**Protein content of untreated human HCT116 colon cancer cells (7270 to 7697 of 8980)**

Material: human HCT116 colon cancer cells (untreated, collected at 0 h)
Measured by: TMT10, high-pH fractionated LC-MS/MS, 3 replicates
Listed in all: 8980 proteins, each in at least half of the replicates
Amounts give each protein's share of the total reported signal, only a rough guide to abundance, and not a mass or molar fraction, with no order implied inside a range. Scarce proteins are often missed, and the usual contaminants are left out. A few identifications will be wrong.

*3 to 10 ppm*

| gene | protein name |
| --- | --- |
| ABCD4 | Lysosomal cobalamin transporter ABCD4 |
| ABRAXAS1 | BRCA1-A complex subunit Abraxas 1 |
| ACTL8 | Actin-like protein 8 |
| ACTR3B | Actin-related protein 3B |
| ADAM22 | Disintegrin and metalloproteinase domain-containing protein 22 |
| ADAT2 | tRNA-specific adenosine deaminase 2 |
| ADCY9 | Adenylate cyclase type 9 |
| ADGRA3 | Adhesion G protein-coupled receptor A3 |
| ADIPOR1 | Adiponectin receptor protein 1 |
| AGFG2 | Arf-GAP domain and FG repeat-containing protein 2 |
| ALG10B/ALG10 | Dol-P-Glc:Glc(2)Man(9)GlcNAc(2)-PP-Dol alpha-1,2-glucosyltransferase |
| ALG3 | Dol-P-Man:Man(5)GlcNAc(2)-PP-Dol alpha-1,3-mannosyltransferase |
| AMN1 | Protein AMN1 homolog |
| AMZ2 | Archaemetzincin-2 |
| ANGEL1 | Protein angel homolog 1 |
| ANK2 | Ankyrin-2 |
| ANKRD16 | Ankyrin repeat domain-containing protein 16 |
| ANKRD46 | Ankyrin repeat domain-containing protein 46 |
| APBA2 | Amyloid-beta A4 precursor protein-binding family A member 2 |
| APEX2 | DNA-(apurinic or apyrimidinic site) endonuclease 2 |
| APH1A | Gamma-secretase subunit APH-1A |
| ARFGEF3 | Brefeldin A-inhibited guanine nucleotide-exchange protein 3 |
| ARHGAP39 | Rho GTPase-activating protein 39 |
| ARHGEF6 | Rho guanine nucleotide exchange factor 6 |
| ARLN | Sarcoplasmic/endoplasmic reticulum calcium ATPase regulator ARLN |
| ARRDC1 | Arrestin domain-containing protein 1 |
| ART3 | Ecto-ADP-ribosyltransferase 3 |
| ARVCF | Splicing regulator ARVCF |
| ASB3 | Ankyrin repeat and SOCS box protein 3 |
| ATAD2B | ATPase family AAA domain-containing protein 2B |
| ATAT1 | Alpha-tubulin N-acetyltransferase 1 |
| ATXN1L | Ataxin-1-like |
| ATXN7L3B | Ataxin-7-like protein 3B |
| B4GALT5 | Beta-1,4-galactosyltransferase 5 |
| BAHD1 | Bromo adjacent homology domain-containing 1 protein |
| BICRA | BRD4-interacting chromatin-remodeling complex-associated protein |
| BLZF1 | Golgin-45 |
| BMPR1A | Bone morphogenetic protein receptor type-1A |
| BORA | Protein aurora borealis |
| BPGM | Bisphosphoglycerate mutase |
| BTBD7 | BTB/POZ domain-containing protein 7 |
| C15orf39 | Uncharacterized protein C15orf39 |
| C2CD3 | C2 domain-containing protein 3 |
| C8orf76/ZHX1-C8orf76 | Uncharacterized protein C8orf76 |
| C9orf72 | Guanine nucleotide exchange factor C9orf72 |
| CACHD1 | VWFA and cache domain-containing protein 1 |
| CACNA2D1 | Voltage-dependent calcium channel subunit alpha-2/delta-1 |
| CALHM2 | Calcium homeostasis modulator protein 2 |
| CASP9 | Caspase-9 |
| CC2D2A | Coiled-coil and C2 domain-containing protein 2A |
| CCDC14 | Coiled-coil domain-containing protein 14 |
| CCDC18 | Coiled-coil domain-containing protein 18 |
| CCM2 | Cerebral cavernous malformations 2 protein |
| CCNE1 | G1/S-specific cyclin-E1 |
| CD96 | T-cell surface protein tactile |
| CDIN1 | CDAN1-interacting nuclease 1 |
| CDK19 | Cyclin-dependent kinase 19 |
| CDKN1A | Cyclin-dependent kinase inhibitor 1 |
| CELSR1 | Cadherin EGF LAG seven-pass G-type receptor 1 |
| CENPL | Centromere protein L |
| CHCHD1 | Small ribosomal subunit protein mS37 |
| CHST11 | Carbohydrate sulfotransferase 11 |
| CLK2 | Dual specificity protein kinase CLK2 |
| CLN6 | Ceroid-lipofuscinosis neuronal protein 6 |
| CLTCL1 | Clathrin heavy chain 2 |
| CMTM6 | CKLF-like MARVEL transmembrane domain-containing protein 6 |
| CNOT6L | CCR4-NOT transcription complex subunit 6-like |
| CNST | Consortin |
| CNTN1 | Contactin-1 |
| CNTROB | Centrobin |
| COL13A1 | Collagen alpha-1(XIII) chain |
| COL5A1 | Collagen alpha-1(V) chain |
| COL6A3 | Collagen alpha-3(VI) chain |
| COL9A3 | Collagen alpha-3(IX) chain |
| COQ2 | 4-hydroxybenzoate polyprenyltransferase, mitochondrial |
| CSNK1G1 | Casein kinase I isoform gamma-1 |
| CTSF | Cathepsin F |
| CTSH | Pro-cathepsin H |
| CYP4F11 | Cytochrome P450 4F11 |
| CYSTM1 | Cysteine-rich and transmembrane domain-containing protein 1 |
| DEF8 | Differentially expressed in FDCP 8 homolog |
| DENND4B | DENN domain-containing protein 4B |
| DEPDC1 | DEP domain-containing protein 1A |
| DGAT1 | Diacylglycerol O-acyltransferase 1 |
| DHRSX | Polyprenol dehydrogenase |
| DMTN | Dematin |
| DNAJC30 | DnaJ homolog subfamily C member 30, mitochondrial |
| DOCK11 | Dedicator of cytokinesis protein 11 |
| DPY30 | Protein dpy-30 homolog |
| EBF3/EBF1 | Transcription factor COE3 |
| EEF2KMT | Protein-lysine N-methyltransferase EEF2KMT |
| EFCAB14 | EF-hand calcium-binding domain-containing protein 14 |
| EFCAB7 | EF-hand calcium-binding domain-containing protein 7 |
| EIF1AY | Eukaryotic translation initiation factor 1A, Y-chromosomal |
| ELAC1 | Zinc phosphodiesterase ELAC protein 1 |
| ELOVL4 | Very long chain fatty acid elongase 4 |
| EML1 | Echinoderm microtubule-associated protein-like 1 |
| ENO3 | Beta-enolase |
| ENTPD4 | Ectonucleoside triphosphate diphosphohydrolase 4 |
| ENTPD6 | Ectonucleoside triphosphate diphosphohydrolase 6 |
| ENTR1 | Endosome-associated-trafficking regulator 1 |
| EPHX4 | Epoxide hydrolase 4 |
| EPS8L1 | Epidermal growth factor receptor kinase substrate 8-like protein 1 |
| ERG28 | Ergosterol biosynthetic protein 28 homolog |
| ERVMER34-1 | Endogenous retroviral envelope protein HEMO |
| ETV5 | ETS translocation variant 5 |
| FAM135A | Protein FAM135A |
| FAM193B | Protein FAM193B |
| FAM200C | Protein FAM200C |
| FAM222B | Protein FAM222B |
| FAM8A1 | Protein FAM8A1 |
| FANCL | E3 ubiquitin-protein ligase FANCL |
| FANCM | Fanconi anemia group M protein |
| FAR2 | Fatty acyl-CoA reductase 2 |
| FBLL1 | RNA 2'-O-methyltransferase FBLL1 |
| FBXL2 | F-box/LRR-repeat protein 2 |
| FBXW4 | F-box/WD repeat-containing protein 4 |
| FCHSD1 | F-BAR and double SH3 domains protein 1 |
| FKBP11 | Peptidyl-prolyl cis-trans isomerase FKBP11 |
| FKRP | Ribitol 5-phosphate transferase FKRP |
| FKTN | Ribitol-5-phosphate transferase FKTN |
| FN3K | Fructosamine-3-kinase |
| FNIP1 | Folliculin-interacting protein 1 |
| FOXJ2 | Forkhead box protein J2 |
| FRRS1 | Ferric-chelate reductase 1 |
| FZD7 | Frizzled-7 |
| FZR1 | Fizzy-related protein homolog |
| GALNT12 | Polypeptide N-acetylgalactosaminyltransferase 12 |
| GALNT14 | Polypeptide N-acetylgalactosaminyltransferase 14 |
| GALNT4 | Polypeptide N-acetylgalactosaminyltransferase 4 |
| GET1 | Guided entry of tail-anchored proteins factor 1 |
| GK/GK3 | Glycerol kinase |
| GNA12 | Guanine nucleotide-binding protein subunit alpha-12 |
| GORASP1 | Golgi reassembly-stacking protein 1 |
| GPC6 | Glypican-6 |
| GPX7 | Glutathione peroxidase 7 |
| GRAMD1B | Protein Aster-B |
| GRAMD4 | GRAM domain-containing protein 4 |
| GSTM2 | Glutathione S-transferase Mu 2 |
| HDAC5 | Histone deacetylase 5 |
| HFE | Hereditary hemochromatosis protein |
| HLA-DMB | HLA class II histocompatibility antigen, DM beta chain |
| HSPB8 | Heat shock protein beta-8 |
| HSPBAP1 | HSPB1-associated protein 1 |
| HTRA1 | Serine protease HTRA1 |
| HYLS1 | Centriolar and ciliogenesis-associated protein HYLS1 |
| IFIT1 | Antiviral innate immune response effector IFIT1 |
| IFT20 | Intraflagellar transport protein 20 homolog |
| IGFBP4 | Insulin-like growth factor-binding protein 4 |
| IL17RA | Interleukin-17 receptor A |
| IPP | Actin-binding protein IPP |
| IQCJ-SCHIP1 |  |
| ITGA4 | Integrin alpha-4 |
| ITPKC | Inositol-trisphosphate 3-kinase C |
| JAG2 | Protein jagged-2 |
| JAGN1 | Protein jagunal homolog 1 |
| JARID2 | Protein Jumonji |
| JCAD | Junctional cadherin 5-associated protein |
| KAT14 | Cysteine-rich protein 2-binding protein |
| KBTBD6 | Kelch repeat and BTB domain-containing protein 6 |
| KCNN4 | Intermediate conductance calcium-activated potassium channel protein 4 |
| KCT2 | Keratinocyte-associated transmembrane protein 2 |
| KCTD13 | BTB/POZ domain-containing adapter for CUL3-mediated RhoA degradation protein 1 |
| KCTD14 | BTB/POZ domain-containing protein KCTD14 |
| KDM8 | Bifunctional peptidase and arginyl-hydroxylase JMJD5 |
| KIF7 | Kinesin-like protein KIF7 |
| KLHL21 | Kelch-like protein 21 |
| KLHL22 | Kelch-like protein 22 |
| KLK6 | Kallikrein-6 |
| KRAS | GTPase KRas |
| KSR1 | Kinase suppressor of Ras 1 |
| KXD1 | KxDL motif-containing protein 1 |
| LCORL | Ligand-dependent nuclear receptor corepressor-like protein |
| LRP11 | Low-density lipoprotein receptor-related protein 11 |
| LYRM4 | LYR motif-containing protein 4 |
| LYSMD1 | LysM and putative peptidoglycan-binding domain-containing protein 1 |
| MAD2L1BP | MAD2L1-binding protein |
| MAF1 | Repressor of RNA polymerase III transcription MAF1 homolog |
| MALSU1 | Mitochondrial assembly of ribosomal large subunit protein 1 |
| MAML2 | Mastermind-like protein 2 |
| MAP3K1 | Mitogen-activated protein kinase kinase kinase 1 |
| MAPK7 | Mitogen-activated protein kinase 7 |
| MAPKBP1 | Mitogen-activated protein kinase-binding protein 1 |
| MED26 | Mediator of RNA polymerase II transcription subunit 26 |
| MED9 | Mediator of RNA polymerase II transcription subunit 9 |
| MEF2A | Myocyte-specific enhancer factor 2A |
| MFSD5 | Molybdate-anion transporter |
| MGLL | Monoglyceride lipase |
| MGST1 | Microsomal glutathione S-transferase 1 |
| MIB2 | E3 ubiquitin-protein ligase MIB2 |
| MICB | MHC class I polypeptide-related sequence B |
| MIGA2 | Mitoguardin 2 |
| MITF | Microphthalmia-associated transcription factor |
| MLX | Max-like protein X |
| MMACHC | Cyanocobalamin reductase / alkylcobalamin dealkylase |
| MPLKIP | M-phase-specific PLK1-interacting protein |
| MSL3 | MSL complex subunit 3 |
| MSMO1 | Methylsterol monooxygenase 1 |
| MSX1 | Homeobox protein MSX-1 |
| MTFR2 | Mitochondrial fission regulator 2 |
| MTG2 | Mitochondrial ribosome-associated GTPase 2 |
| MTRF1L | Peptide chain release factor 1-like, mitochondrial |
| MUTYH | Adenine DNA glycosylase |
| MVB12B | Multivesicular body subunit 12B |
| MYBL2 | Myb-related protein B |
| MYL9 | Myosin regulatory light polypeptide 9 |
| NABP1 | SOSS complex subunit B2 |
| NADK | NAD kinase |
| NARS |  |
| NBEA | Neurobeachin |
| NDUFAB1 | Acyl carrier protein, mitochondrial |
| NEO1 | Neogenin |
| NFATC1 | Nuclear factor of activated T-cells, cytoplasmic 1 |
| NFIL3 | Nuclear factor interleukin-3-regulated protein |
| NIPA1 | Magnesium transporter NIPA1 |
| NKAPD1 | Uncharacterized protein NKAPD1 |
| NPRL2 | GATOR1 complex protein NPRL2 |
| NPW | Neuropeptide W |
| NR4A1 | Nuclear receptor subfamily 4immunitygroup A member 1 |
| NRGN | Neurogranin |
| NXPH4 | Neurexophilin-4 |
| OAF | Out at first protein homolog |
| OCC1 | Overexpressed in colon carcinoma 1 protein |
| ONECUT3/ONECUT1/ONECUT2 | One cut domain family member 3 |
| ORMDL1/ORMDL2 | ORM1-like protein 1 |
| OSBP2 | Oxysterol-binding protein 2 |
| PACC1 | Proton-activated chloride channel |
| PALM | Paralemmin-1 |
| PCDHB16 | Protocadherin beta-16 |
| PDCD7 | Programmed cell death protein 7 |
| PDZD2 | PDZ domain-containing protein 2 |
| PECR | Peroxisomal trans-2-enoyl-CoA reductase |
| PER1 | Period circadian protein homolog 1 |
| PET117 | Protein PET117 homolog, mitochondrial |
| PEX2 | Peroxisome biogenesis factor 2 |
| PEX7 | Peroxisomal targeting signal 2 receptor |
| PHF20 | PHD finger protein 20 |
| PIEZO1 | Piezo-type mechanosensitive ion channel component 1 |
| PIGA | Phosphatidylinositol N-acetylglucosaminyltransferase subunit A |
| PKNOX1 | Homeobox protein PKNOX1 |
| PLAT | Tissue-type plasminogen activator |
| PLCB1 | 1-phosphatidylinositol 4,5-bisphosphate phosphodiesterase beta-1 |
| PLCB4 | 1-phosphatidylinositol 4,5-bisphosphate phosphodiesterase beta-4 |
| PLCH1 | 1-phosphatidylinositol 4,5-bisphosphate phosphodiesterase eta-1 |
| PLEKHA6 | Pleckstrin homology domain-containing family A member 6 |
| PLTP | Phospholipid transfer protein |
| PLXND1 | Plexin-D1 |
| POC1A | POC1 centriolar protein homolog A |
| POLE4 | DNA polymerase epsilon subunit 4 |
| POLL | DNA polymerase lambda |
| POU3F2/POU3F3 | POU domain, class 3, transcription factor 2 |
| PPCDC | Phosphopantothenoylcysteine decarboxylase |
| PPP1R14B | Protein phosphatase 1 regulatory subunit 14B |
| PPP1R15B | Protein phosphatase 1 regulatory subunit 15B |
| PPTC7 | Protein phosphatase PTC7 homolog |
| PRAF2 | PRA1 family protein 2 |
| PRDM2 | PR domain zinc finger protein 2 |
| PROCR | Endothelial protein C receptor |
| PRR14 | Proline-rich protein 14 |
| PTPRE | Receptor-type tyrosine-protein phosphatase epsilon |
| PTRH1 | Peptidyl-tRNA hydrolase |
| PYROXD2 | Pyridine nucleotide-disulfide oxidoreductase domain-containing protein 2 |
| RAB11A | Ras-related protein Rab-11A |
| RAB39A | Ras-related protein Rab-39A |
| RABAC1 | Prenylated Rab acceptor protein 1 |
| RAD9A | Cell cycle checkpoint control protein RAD9A |
| RANGRF | Ran guanine nucleotide release factor |
| RAP1GAP | Rap1 GTPase-activating protein 1 |
| RASAL1 | RasGAP-activating-like protein 1 |
| RASSF7 | Ras association domain-containing protein 7 |
| RBKS | Ribokinase |
| RBM4B | RNA-binding protein 4B |
| RCBTB1 | RCC1 and BTB domain-containing protein 1 |
| REEP4 | Receptor expression-enhancing protein 4 |
| RGL2 | Ral guanine nucleotide dissociation stimulator-like 2 |
| RGL3 | Ral guanine nucleotide dissociation stimulator-like 3 |
| RHOD | Rho-related GTP-binding protein RhoD |
| RIC1 | Guanine nucleotide exchange factor subunit RIC1 |
| RNF166 | E3 ubiquitin-protein ligase RNF166 |
| RNF168 | E3 ubiquitin-protein ligase RNF168 |
| RNF187 | E3 ubiquitin-protein ligase RNF187 |
| RNF6 | E3 ubiquitin-protein ligase RNF6 |
| RPP21 | Ribonuclease P protein subunit p21 |
| RTL8A/RTL8C | Retrotransposon Gag-like protein 8A |
| RTN4R | Reticulon-4 receptor |
| RTN4RL2 | Reticulon-4 receptor-like 2 |
| S100PBP | S100P-binding protein |
| SAMD8 | Sphingomyelin synthase-related protein 1 |
| SAP30L | Histone deacetylase complex subunit SAP30L |
| SCAPER | S phase cyclin A-associated protein in the endoplasmic reticulum |
| SCARA3 | Scavenger receptor class A member 3 |
| SCD5 | Stearoyl-CoA desaturase 5 |
| SDC3 | Syndecan-3 |
| SDHAF2 | Succinate dehydrogenase assembly factor 2, mitochondrial |
| SELENOM | Selenoprotein M |
| SEMA3A | Semaphorin-3A |
| SEMA4D | Semaphorin-4D |
| SENP2 | Sentrin-specific protease 2 |
| SENP7 | Sentrin-specific protease 7 |
| SFT2D1 | Vesicle transport protein SFT2A |
| SGK3 | Serine/threonine-protein kinase Sgk3 |
| SH2B3 | SH2B adapter protein 3 |
| SH2D3A | SH2 domain-containing protein 3A |
| SH3BGRL2 | SH3 domain-binding glutamic acid-rich-like protein 2 |
| SIAH1 | E3 ubiquitin-protein ligase SIAH1 |
| SIPA1L2 | Signal-induced proliferation-associated 1-like protein 2 |
| SIRT7 | NAD-dependent protein deacetylase sirtuin-7 |
| SIX1 | Homeobox protein SIX1 |
| SKA2 | Spindle and kinetochore-associated protein 2 |
| SLAIN1 | SLAIN motif-containing protein 1 |
| SLC15A4 | Solute carrier family 15 member 4 |
| SLC16A10 | Monocarboxylate transporter 10 |
| SLC1A1 | Excitatory amino acid transporter 3 |
| SLC25A29 | Mitochondrial basic amino acids transporter |
| SLC26A6 | Solute carrier family 26 member 6 |
| SLC30A6 | Zinc transporter 6 |
| SLC35C1 | GDP-fucose transporter 1 |
| SLC35G2 | Solute carrier family 35 member G2 |
| SLC38A9 | Neutral amino acid transporter 9 |
| SLC39A8 | Metal cation symporter ZIP8 |
| SLC41A3 | Solute carrier family 41 member 3 |
| SLC7A2 | Cationic amino acid transporter 2 |
| SMAD1 | Mothers against decapentaplegic homolog 1 |
| SMARCD3 | SWI/SNF-related matrix-associated actin-dependent regulator of chromatin subfamily D member 3 |
| SNAPC5 | snRNA-activating protein complex subunit 5 |
| SNX11 | Sorting nexin-11 |
| SNX19 | Sorting nexin-19 |
| SORBS1 | Sorbin and SH3 domain-containing protein 1 |
| SPIRE2 | Protein spire homolog 2 |
| SPRYD3 | SPRY domain-containing protein 3 |
| SRD5A3 | Polyprenal reductase |
| SRF | Serum response factor |
| SRSF8 | Serine/arginine-rich splicing factor 8 |
| SS18 | Protein SSXT |
| STAP2 | Signal-transducing adaptor protein 2 |
| STARD3NL | STARD3 N-terminal-like protein |
| STAT5A | Signal transducer and activator of transcription 5A |
| STIL | SCL-interrupting locus protein |
| STN1 | CST complex subunit STN1 |
| STYX | Serine/threonine/tyrosine-interacting protein |
| SVBP | Small vasohibin-binding protein |
| SYTL2 | Synaptotagmin-like protein 2 |
| SYTL4 | Synaptotagmin-like protein 4 |
| TAB3 | TGF-beta-activated kinase 1 and MAP3K7-binding protein 3 |
| TAF11 | Transcription initiation factor TFIID subunit 11 |
| TATDN3 | Deoxyribonuclease TATDN3 |
| TBC1D1 | TBC1 domain family member 1 |
| TBC1D20 | TBC1 domain family member 20 |
| TBC1D22B | TBC1 domain family member 22B |
| TCEANC2 | Transcription elongation factor A N-terminal and central domain-containing protein 2 |
| TDRKH | Tudor and KH domain-containing protein |
| TEAD4 | Transcriptional enhancer factor TEF-3 |
| TFPT | TCF3 fusion partner |
| TGFBR1 | TGF-beta receptor type-1 |
| TICAM1 | TIR domain-containing adapter molecule 1 |
| TIMM10B | Mitochondrial import inner membrane translocase subunit Tim10 B |
| TIMM22 | Mitochondrial import inner membrane translocase subunit Tim22 |
| TJP3 | Tight junction protein ZO-3 |
| TLE4 | Transducin-like enhancer protein 4 |
| TMEM102 | Transmembrane protein 102 |
| TMEM185B/TMEM185A | Transmembrane protein 185B |
| TMEM208 | Transmembrane protein 208 |
| TMEM256 | Transmembrane protein 256 |
| TMEM62 | Transmembrane protein 62 |
| TMEM63A | Mechanosensitive cation channel TMEM63A |
| TMEM94 | Transmembrane protein 94 |
| TOP1MT | DNA topoisomerase I, mitochondrial |
| TOPORS | E3 ubiquitin-protein ligase Topors |
| TRAF3 | TNF receptor-associated factor 3 |
| TRAF3IP1 | TRAF3-interacting protein 1 |
| TRAF4 | TNF receptor-associated factor 4 |
| TRAM2 | Translocating chain-associated membrane protein 2 |
| TRDMT1 | tRNA (cytosine(38)-C(5))-methyltransferase |
| TRIM14 | Tripartite motif-containing protein 14 |
| TRIML2 | Probable E3 ubiquitin-protein ligase TRIML2 |
| TSTD2 | Thiosulfate sulfurtransferase/rhodanese-like domain-containing protein 2 |
| TTC3 | E3 ubiquitin-protein ligase TTC3 |
| TTC39B | Tetratricopeptide repeat protein 39B |
| TTC7B | Tetratricopeptide repeat protein 7B |
| TTLL4 | Tubulin monoglutamylase TTLL4 |
| TUBA8 | Tubulin alpha-8 chain |
| TYRO3 | Tyrosine-protein kinase receptor TYRO3 |
| UBXN2B | UBX domain-containing protein 2B |
| UBXN8 | UBX domain-containing protein 8 |
| UQCC4 | Ubiquinol-cytochrome c reductase complex assembly factor 4 |
| VDR | Vitamin D3 receptor |
| VGLL4 | Transcription cofactor vestigial-like protein 4 |
| VMA22 | Vacuolar ATPase assembly protein VMA22 |
| WDR24 | GATOR2 complex protein WDR24 |
| WIPF3 | WAS/WASL-interacting protein family member 3 |
| WIPI1 | WD repeat domain phosphoinositide-interacting protein 1 |
| WWC2 | Protein WWC2 |
| YIPF6 | Protein YIPF6 |
| YY1AP1 | YY1-associated protein 1 |
| ZBED4 | Zinc finger BED domain-containing protein 4 |
| ZFP1 | Zinc finger protein 1 homolog |
| ZFP37 | Zinc finger protein 37 homolog |
| ZFTRAF1 | Zinc finger TRAF-type-containing protein 1 |
| ZMAT5 | Zinc finger matrin-type protein 5 |
| ZMYM6 | Zinc finger MYM-type protein 6 |
| ZNF275 | Zinc finger protein 275 |
| ZNF324 | Zinc finger protein 324A |
| ZNF639 | Zinc finger protein 639 |
| ZNF689 | Zinc finger protein 689 |
| ZNF770 | Zinc finger protein 770 |
| ZNF791 | Zinc finger protein 791 |
| ZNF888/ZNF701 | Zinc finger protein 888 |
| ZNHIT1 | Zinc finger HIT domain-containing protein 1 |
| ZRANB3 | DNA annealing helicase and endonuclease ZRANB3 |
| ZRSR2 | U2 small nuclear ribonucleoprotein auxiliary factor 35 kDa subunit-related protein 2 |
| ZSCAN26 | Zinc finger and SCAN domain-containing protein 26 |

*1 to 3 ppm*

| symbol | protein |
| --- | --- |
| B3GALNT2 | UDP-GalNAc:beta-1,3-N-acetylgalactosaminyltransferase 2 |
| CACFD1 | Calcium channel flower homolog |
| CYB561 | Transmembrane ascorbate-dependent reductase CYB561 |
| ELOF1 | Transcription elongation factor 1 homolog |
| FEM1A | Protein fem-1 homolog A |
| LRR1 | Leucine-rich repeat protein 1 |
| PIGX | GPI alpha-1,4-mannosyltransferase I, stabilizing subunit |
| PRR3 | Proline-rich protein 3 |
| RAB27A | Ras-related protein Rab-27A |
| ROR1 | Inactive tyrosine-protein kinase transmembrane receptor ROR1 |
| RWDD2B | RWD domain-containing protein 2B |
| SLC31A1 | High affinity copper uptake protein 1 |
| SUCO | SUN domain-containing ossification factor |
| TNK2 | Activated CDC42 kinase 1 |
| WDR25 | WD repeat-containing protein 25 |
| ZEB1 | Zinc finger E-box-binding homeobox 1 |
| ZFYVE26 | Zinc finger FYVE domain-containing protein 26 |